AARSD1 (Alanyl-tRNA synthetase domain containing 1), Macaca fascicularis [A0A2K5WG57]

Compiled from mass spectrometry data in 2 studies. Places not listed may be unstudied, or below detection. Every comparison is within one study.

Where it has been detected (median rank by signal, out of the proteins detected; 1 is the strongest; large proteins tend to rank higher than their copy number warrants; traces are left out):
* cerebral cortex	rank 3000 of 5300 (1 study)
* spinal cord	rank 3200 of 5200 (1 study)

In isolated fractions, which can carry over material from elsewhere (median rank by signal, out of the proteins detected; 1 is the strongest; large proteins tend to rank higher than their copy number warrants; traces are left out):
* cerebral cortex, synaptosomes	rank 1900 of 7900 (1 study)